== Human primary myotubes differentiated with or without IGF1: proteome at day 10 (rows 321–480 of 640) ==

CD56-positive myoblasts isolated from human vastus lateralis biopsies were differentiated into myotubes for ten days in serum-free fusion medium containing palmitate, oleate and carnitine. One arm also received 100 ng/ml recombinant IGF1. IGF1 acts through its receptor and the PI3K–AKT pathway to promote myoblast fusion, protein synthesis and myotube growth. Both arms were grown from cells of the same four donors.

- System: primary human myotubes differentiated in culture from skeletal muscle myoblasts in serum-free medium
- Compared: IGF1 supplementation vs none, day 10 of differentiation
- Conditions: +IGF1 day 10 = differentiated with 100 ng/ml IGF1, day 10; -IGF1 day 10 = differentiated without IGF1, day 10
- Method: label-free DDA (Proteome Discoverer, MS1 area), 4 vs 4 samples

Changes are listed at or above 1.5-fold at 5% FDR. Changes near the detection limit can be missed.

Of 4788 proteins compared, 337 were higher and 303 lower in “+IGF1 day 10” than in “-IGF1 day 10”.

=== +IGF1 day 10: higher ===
- Protein NDRG3 (NDRG3) [Q9UGV2] | 2.1×, 4/4 agree, q=0.04
- Tripartite motif-containing protein 16 (TRIM16) [O95361] | 2.1×, 4/4 agree, q=0.01
- Synaptopodin 2-like protein (SYNPO2L) [Q9H987] | 2.1×, 4/4 agree, q=0.006
- SH3 domain-binding glutamic acid-rich protein (SH3BGR) [P55822] | 2.1×, 4/4 agree, q=0.008
- Ubiquitin-ribosomal protein eS31 fusion protein (RPS27A) [P62979] | 2×, 4/4 agree, q=0.005
- Calcineurin B homologous protein 1 (CHP1) [Q99653] | 2×, 4/4 agree, q=0.02
- Profilin-2 (PFN2) [P35080] | 2×, 4/4 agree, q=0.006
- H(+)/Cl(-) exchange transporter 7 (CLCN7) [P51798] | 2×, 4/4 agree, q=0.006
- Inositol-3-phosphate synthase 1 (ISYNA1) [Q9NPH2] | 2×, 4/4 agree, q=0.006
- Integrin beta-1-binding protein 2 (ITGB1BP2) [Q9UKP3] | 2×, 4/4 agree, q=0.01
- RuvB-like 1 (RUVBL1) [Q9Y265] | 2×, 4/4 agree, q=0.009
- Ribosomal protein uL3-like (RPL3L) [Q92901] | 2×, 3/3 agree, q=0.05
- Ubiquitin carboxyl-terminal hydrolase 4 (USP4) [Q13107] | 2×, 4/4 agree, q=0.04
- WD repeat-containing protein 36 (WDR36) [Q8NI36] | 2×, 4/4 agree, q=0.006
- Cytochrome c oxidase assembly factor 3 homolog, mitochondrial (COA3) [Q9Y2R0] | 2×, 4/4 agree, q=0.007
- LYR motif-containing protein 4 (LYRM4) [Q9HD34] | 2×, 4/4 agree, q=0.02
- PDZ and LIM domain protein 3 (PDLIM3) [Q53GG5] | 2×, 4/4 agree, q=0.006
- Myosin-6 (MYH6) [P13533] | 2×, 4/4 agree, q=0.05
- Synemin (SYNM) [O15061] | 2×, 4/4 agree, q=0.05
- Putative coiled-coil-helix-coiled-coil-helix domain-containing protein CHCHD2P9, mitochondrial (CHCHD2P9) [Q5T1J5] | 2×, 3/3 agree, q=0.02
- Chondroitin sulfate proteoglycan 4 (CSPG4) [Q6UVK1] | 1.9×, 4/4 agree, q=0.005
- CXADR-like membrane protein (CLMP) [Q9H6B4] | 1.9×, 4/4 agree, q=0.02
- E3 ubiquitin-protein ligase CHIP (STUB1) [Q9UNE7] | 1.9×, 4/4 agree, q=0.02
- ATP-dependent RNA helicase DHX29 (DHX29) [Q7Z478] | 1.9×, 4/4 agree, q=0.007
- 2-methoxy-6-polyprenyl-1,4-benzoquinol methylase, mitochondrial (COQ5) [Q5HYK3] | 1.9×, 4/4 agree, q=0.006
- Serine/threonine-protein phosphatase 2A 65 kDa regulatory subunit A beta isoform (PPP2R1B) [P30154] | 1.9×, 4/4 agree, q=0.01
- 26S proteasome non-ATPase regulatory subunit 1 (PSMD1) [Q99460] | 1.9×, 4/4 agree, q=0.005
- NADH dehydrogenase [ubiquinone] 1 beta subcomplex subunit 5, mitochondrial (NDUFB5) [O43674] | 1.9×, 4/4 agree, q=0.04
- Serine hydrolase BPHL (BPHL) [Q86WA6] | 1.9×, 4/4 agree, q=0.01
- ATP synthase peripheral stalk subunit d, mitochondrial (ATP5PD) [O75947] | 1.9×, 4/4 agree, q=0.04
- Aminoacyl tRNA synthase complex-interacting multifunctional protein 2 (AIMP2) [Q13155] | 1.9×, 4/4 agree, q=0.01
- Vasodilator-stimulated phosphoprotein (VASP) [P50552] | 1.9×, 4/4 agree, q=0.05
- Brefeldin A-inhibited guanine nucleotide-exchange protein 1 (ARFGEF1) [Q9Y6D6] | 1.9×, 4/4 agree, q=0.02
- Myc box-dependent-interacting protein 1 (BIN1) [O00499] | 1.9×, 4/4 agree, q=0.006
- Delta(14)-sterol reductase LBR (LBR) [Q14739] | 1.9×, 4/4 agree, q=0.02
- EH domain-binding protein 1-like protein 1 (EHBP1L1) [Q8N3D4] | 1.9×, 4/4 agree, q=0.006
- EARP and GARP complex-interacting protein 1 (EIPR1) [Q53HC9] | 1.9×, 4/4 agree, q=0.02
- NPC intracellular cholesterol transporter 2 (NPC2) [P61916] | 1.9×, 4/4 agree, q=0.02
- H(+)/Cl(-) exchange transporter 5 (CLCN5) [P51795] | 1.8×, 4/4 agree, q=0.02
- Coagulation factor XIII A chain (F13A1) [P00488] | 1.8×, 4/4 agree, q=0.02
- Phosphoserine aminotransferase (PSAT1) [Q9Y617] | 1.8×, 4/4 agree, q=0.02
- Adenylate kinase isoenzyme 1 (AK1) [P00568] | 1.8×, 4/4 agree, q=0.005
- RNA-binding protein 6 (RBM6) [P78332] | 1.8×, 4/4 agree, q=0.04
- Nuclear transport factor 2 (NUTF2) [P61970] | 1.8×, 4/4 agree, q=0.007
- Heat shock protein beta-1 (HSPB1) [P04792] | 1.8×, 4/4 agree, q=0.02
- Prefoldin subunit 2 (PFDN2) [Q9UHV9] | 1.8×, 4/4 agree, q=0.007
- Dual specificity tyrosine-phosphorylation-regulated kinase 1A (DYRK1A) [Q13627] | 1.8×, 4/4 agree, q=0.03
- Ubiquitin carboxyl-terminal hydrolase isozyme L3 (UCHL3) [P15374] | 1.8×, 4/4 agree, q=0.02
- Mevalonate kinase (MVK) [Q03426] | 1.8×, 4/4 agree, q=0.02
- Serine/threonine/tyrosine-interacting-like protein 2 (STYXL2) [Q5VZP5] | 1.8×, 4/4 agree, q=0.04
- Pre-B-cell leukemia transcription factor-interacting protein 1 (PBXIP1) [Q96AQ6] | 1.8×, 4/4 agree, q=0.008
- Periostin (POSTN) [Q15063] | 1.8×, 4/4 agree, q=0.03
- Peroxisomal 2,4-dienoyl-CoA reductase [(3E)-enoyl-CoA-producing] (DECR2) [Q9NUI1] | 1.8×, 4/4 agree, q=0.02
- NADH-ubiquinone oxidoreductase chain 4 (MT-ND4) [P03905] | 1.8×, 4/4 agree, q=0.03
- Methylosome protein WDR77 (WDR77) [Q9BQA1] | 1.8×, 4/4 agree, q=0.02
- Long-chain-fatty-acid--CoA ligase 1 (ACSL1) [P33121] | 1.8×, 4/4 agree, q=0.005
- Eukaryotic translation initiation factor 1 (EIF1) [P41567] | 1.8×, 4/4 agree, q=0.04
- Signal recognition particle 9 kDa protein (SRP9) [P49458] | 1.8×, 4/4 agree, q=0.02
- Myosin light chain 5 (MYL5) [Q02045] | 1.8×, 4/4 agree, q=0.006
- NADH dehydrogenase [ubiquinone] 1 alpha subcomplex subunit 8 (NDUFA8) [P51970] | 1.8×, 4/4 agree, q=0.03
- Threonine--tRNA ligase, mitochondrial (TARS2) [Q9BW92] | 1.8×, 4/4 agree, q=0.01
- Myosin regulatory light polypeptide 9 (MYL9) [P24844] | 1.8×, 4/4 agree, q=0.02
- 45 kDa calcium-binding protein (SDF4) [Q9BRK5] | 1.8×, 4/4 agree, q=0.01
- Protein phosphatase 1B (PPM1B) [O75688] | 1.8×, 4/4 agree, q=0.03
- Integrator complex subunit 1 (INTS1) [Q8N201] | 1.8×, 4/4 agree, q=0.008
- BAG family molecular chaperone regulator 5 (BAG5) [Q9UL15] | 1.8×, 4/4 agree, q=0.04
- Glycogen synthase kinase-3 beta (GSK3B) [P49841] | 1.8×, 4/4 agree, q=0.03
- Sarcoplasmic/endoplasmic reticulum calcium ATPase 2 (ATP2A2) [P16615] | 1.8×, 4/4 agree, q=0.008
- cAMP-dependent protein kinase catalytic subunit beta (PRKACB) [P22694] | 1.8×, 4/4 agree, q=0.01
- U5 small nuclear ribonucleoprotein 200 kDa helicase (SNRNP200) [O75643] | 1.7×, 4/4 agree, q=0.006
- Reticulon-2 (RTN2) [O75298] | 1.7×, 4/4 agree, q=0.01
- Alpha-1,3/1,6-mannosyltransferase ALG2 (ALG2) [Q9H553] | 1.7×, 4/4 agree, q=0.01
- Eukaryotic translation initiation factor 5A-1 (EIF5A) [P63241] | 1.7×, 4/4 agree, q=0.009
- Translationally-controlled tumor protein (TPT1) [P13693] | 1.7×, 4/4 agree, q=0.01
- Dedicator of cytokinesis protein 11 (DOCK11) [Q5JSL3] | 1.7×, 4/4 agree, q=0.02
- Centrosomal protein of 170 kDa (CEP170) [Q5SW79] | 1.7×, 4/4 agree, q=0.005
- Aldo-keto reductase family 1 member C3 (AKR1C3) [P42330] | 1.7×, 4/4 agree, q=0.01
- NADP-dependent malic enzyme (ME1) [P48163] | 1.7×, 4/4 agree, q=0.01
- Aspartate aminotransferase, cytoplasmic (GOT1) [P17174] | 1.7×, 4/4 agree, q=0.007
- Cathepsin D (CTSD) [P07339] | 1.7×, 4/4 agree, q=0.009

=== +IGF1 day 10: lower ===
- Methyl-CpG-binding protein 2 (MECP2) [P51608] | 1.9×, 4/4 agree, q=0.007
- Ubiquitin-conjugating enzyme E2 Z (UBE2Z) [Q9H832] | 1.9×, 4/4 agree, q=0.005
- TRIO and F-actin-binding protein (TRIOBP) [Q9H2D6] | 1.9×, 4/4 agree, q=0.01
- Acetoacetyl-CoA synthetase (AACS) [Q86V21] | 1.9×, 4/4 agree, q=0.03
- FAS-associated factor 2 (FAF2) [Q96CS3] | 1.9×, 4/4 agree, q=0.008
- Superoxide dismutase [Mn], mitochondrial (SOD2) [P04179] | 1.9×, 4/4 agree, q=0.03
- Endoplasmic reticulum resident protein 44 (ERP44) [Q9BS26] | 1.8×, 4/4 agree, q=0.005
- Protein NDRG1 (NDRG1) [Q92597] | 1.8×, 4/4 agree, q=0.01
- Vacuolar protein sorting-associated protein 53 homolog (VPS53) [Q5VIR6] | 1.8×, 4/4 agree, q=0.006
- Histone H2B type 2-F (H2BC18) [Q5QNW6] | 1.8×, 4/4 agree, q=0.009
- Pre-mRNA 3'-end-processing factor FIP1 (FIP1L1) [Q6UN15] | 1.8×, 4/4 agree, q=0.006
- CD59 glycoprotein (CD59) [P13987] | 1.8×, 4/4 agree, q=0.006
- Heme oxygenase 2 (HMOX2) [P30519] | 1.8×, 4/4 agree, q=0.005
- E3 ubiquitin-protein ligase RNF14 (RNF14) [Q9UBS8] | 1.8×, 4/4 agree, q=0.01
- Histone H1.4 (H1-4) [P10412] | 1.8×, 4/4 agree, q=0.005
- SH2 domain-containing protein 4A (SH2D4A) [Q9H788] | 1.8×, 4/4 agree, q=0.007
- COMM domain-containing protein 9 (COMMD9) [Q9P000] | 1.8×, 4/4 agree, q=0.02
- Multidrug resistance-associated protein 1 (ABCC1) [P33527] | 1.8×, 4/4 agree, q=0.03
- IgG receptor FcRn large subunit p51 (FCGRT) [P55899] | 1.8×, 4/4 agree, q=0.04
- Guanine nucleotide-binding protein G(i) subunit alpha-1 (GNAI1) [P63096] | 1.8×, 4/4 agree, q=0.01
- Myosin-4 (MYH4) [Q9Y623] | 1.8×, 4/4 agree, q=0.04
- Malonate--CoA ligase ACSF3, mitochondrial (ACSF3) [Q4G176] | 1.8×, 4/4 agree, q=0.03
- Histone H2A.V (H2AZ2) [Q71UI9] | 1.8×, 4/4 agree, q=0.006
- Ribosomal protein S6 kinase beta-1 (RPS6KB1) [P23443] | 1.8×, 2/2 agree, q=0.03
- Collagen alpha-1(XVIII) chain (COL18A1) [P39060] | 1.8×, 4/4 agree, q=0.01
- Phospholysine phosphohistidine inorganic pyrophosphate phosphatase (LHPP) [Q9H008] | 1.8×, 4/4 agree, q=0.006
- KN motif and ankyrin repeat domain-containing protein 2 (KANK2) [Q63ZY3] | 1.8×, 4/4 agree, q=0.005
- PRKC apoptosis WT1 regulator protein (PAWR) [Q96IZ0] | 1.8×, 4/4 agree, q=0.006
- Neprilysin (MME) [P08473] | 1.8×, 4/4 agree, q=0.02
- Histone H1.2 (H1-2) [P16403] | 1.8×, 4/4 agree, q=0.005
- Mitochondrial dicarboxylate carrier (SLC25A10) [Q9UBX3] | 1.7×, 4/4 agree, q=0.03
- Ras-related protein R-Ras2 (RRAS2) [P62070] | 1.7×, 4/4 agree, q=0.009
- Protein PALS2 (PALS2) [Q9NZW5] | 1.7×, 4/4 agree, q=0.01
- CCR4-NOT transcription complex subunit 2 (CNOT2) [Q9NZN8] | 1.7×, 4/4 agree, q=0.01
- Integrator complex subunit 3 (INTS3) [Q68E01] | 1.7×, 4/4 agree, q=0.03
- p21-activated protein kinase-interacting protein 1 (PAK1IP1) [Q9NWT1] | 1.7×, 4/4 agree, q=0.04
- Glypican-6 (GPC6) [Q9Y625] | 1.7×, 4/4 agree, q=0.04
- ADP-ribosylation factor 6 (ARF6) [P62330] | 1.7×, 4/4 agree, q=0.008
- Serine protease HTRA1 (HTRA1) [Q92743] | 1.7×, 4/4 agree, q=0.005
- Cullin-4B (CUL4B) [Q13620] | 1.7×, 4/4 agree, q=0.009
- DNA-directed RNA polymerase II subunit RPB3 (POLR2C) [P19387] | 1.7×, 4/4 agree, q=0.008
- N(G),N(G)-dimethylarginine dimethylaminohydrolase 1 (DDAH1) [O94760] | 1.7×, 4/4 agree, q=0.01
- Cell growth-regulating nucleolar protein (LYAR) [Q9NX58] | 1.7×, 4/4 agree, q=0.02
- Lymphokine-activated killer T-cell-originated protein kinase (PBK) [Q96KB5] | 1.7×, 4/4 agree, q=0.03
- 72 kDa type IV collagenase (MMP2) [P08253] | 1.7×, 4/4 agree, q=0.02
- Heme oxygenase 1 (HMOX1) [P09601] | 1.7×, 4/4 agree, q=0.006
- Caveolae-associated protein 1 (CAVIN1) [Q6NZI2] | 1.7×, 4/4 agree, q=0.005
- Shiftless antiviral inhibitor of ribosomal frameshifting protein (SHFL) [Q9NUL5] | 1.7×, 4/4 agree, q=0.05
- Folate receptor alpha (FOLR1) [P15328] | 1.7×, 4/4 agree, q=0.006
- Nidogen-1 (NID1) [P14543] | 1.7×, 4/4 agree, q=0.04
- Exportin-2 (CSE1L) [P55060] | 1.7×, 4/4 agree, q=0.006
- Myosin phosphatase Rho-interacting protein (MPRIP) [Q6WCQ1] | 1.7×, 4/4 agree, q=0.006
- Switch-associated protein 70 (SWAP70) [Q9UH65] | 1.7×, 4/4 agree, q=0.006
- Nucleolar RNA helicase 2 (DDX21) [Q9NR30] | 1.7×, 4/4 agree, q=0.02
- Chloride channel CLIC-like protein 1 (CLCC1) [Q96S66] | 1.7×, 4/4 agree, q=0.02
- Plasma membrane ascorbate-dependent reductase CYBRD1 (CYBRD1) [Q53TN4] | 1.7×, 4/4 agree, q=0.02
- Nuclear pore complex protein Nup98-Nup96 (NUP98) [P52948] | 1.7×, 4/4 agree, q=0.04
- Alpha-sarcoglycan (SGCA) [Q16586] | 1.7×, 4/4 agree, q=0.006
- RNA-binding protein 12B (RBM12B) [Q8IXT5] | 1.7×, 4/4 agree, q=0.04
- Prostacyclin synthase (PTGIS) [Q16647] | 1.7×, 4/4 agree, q=0.005
- Neuroblast differentiation-associated protein AHNAK (AHNAK) [Q09666] | 1.7×, 4/4 agree, q=0.006
- Plasma membrane calcium-transporting ATPase 4 (ATP2B4) [P23634] | 1.7×, 4/4 agree, q=0.02
- Integrin beta-3 (ITGB3) [P05106] | 1.7×, 4/4 agree, q=0.01
- CD109 antigen (CD109) [Q6YHK3] | 1.7×, 4/4 agree, q=0.02
- Ribosomal protein uL30-like (RPL7L1) [Q6DKI1] | 1.7×, 4/4 agree, q=0.02
- Histone deacetylase 4 (HDAC4) [P56524] | 1.7×, 4/4 agree, q=0.008
- Armadillo repeat-containing protein 10 (ARMC10) [Q8N2F6] | 1.7×, 4/4 agree, q=0.01
- Cysteine and glycine-rich protein 2 (CSRP2) [Q16527] | 1.7×, 4/4 agree, q=0.01
- Palladin (PALLD) [Q8WX93] | 1.7×, 4/4 agree, q=0.007
- CD44 antigen (CD44) [P16070] | 1.7×, 4/4 agree, q=0.006
- Unconventional myosin-Id (MYO1D) [O94832] | 1.7×, 4/4 agree, q=0.02
- Peptidyl-prolyl cis-trans isomerase-like 4 (PPIL4) [Q8WUA2] | 1.7×, 4/4 agree, q=0.01
- Myb-binding protein 1A (MYBBP1A) [Q9BQG0] | 1.7×, 4/4 agree, q=0.01
- Epithelial membrane protein 3 (EMP3) [P54852] | 1.7×, 4/4 agree, q=0.05
- Spectrin beta chain, non-erythrocytic 1 (SPTBN1) [Q01082] | 1.7×, 4/4 agree, q=0.006
- Serine protease HTRA3 (HTRA3) [P83110] | 1.7×, 4/4 agree, q=0.02
- S1 RNA-binding domain-containing protein 1 (SRBD1) [Q8N5C6] | 1.6×, 4/4 agree, q=0.03
- Aldehyde dehydrogenase 1A1 (ALDH1A1) [P00352] | 1.6×, 4/4 agree, q=0.01
- MICOS complex subunit MIC25 (CHCHD6) [Q9BRQ6] | 1.6×, 4/4 agree, q=0.04
- Low-density lipoprotein receptor-related protein 1B (LRP1B) [Q9NZR2] | 1.6×, 4/4 agree, q=0.02